**AU040320 (Expressed sequence AU040320) in Mus musculus [Z4YK56]**

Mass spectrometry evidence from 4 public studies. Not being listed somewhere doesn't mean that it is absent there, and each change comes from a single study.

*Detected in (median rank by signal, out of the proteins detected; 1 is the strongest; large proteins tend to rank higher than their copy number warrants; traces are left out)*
• prefrontal cortex: #3000 of 6200 (1 study)
• B cells: #3900 of 7500 (1 study)
• thalamus: #4800 of 8800 (1 study)
• anterior presomitic mesoderm: #4800 of 7500 (1 study)
• somites: #5000 of 7500 (1 study)
• posterior presomitic mesoderm: #5200 of 7400 (1 study)

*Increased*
• splenic CD23+ B cells from mice, purified and stimulated in vitro | TLR9 ligand added vs none, in wild-type B cells stimulated with anti-IgM and anti-CD40 | 1.3x (n=4)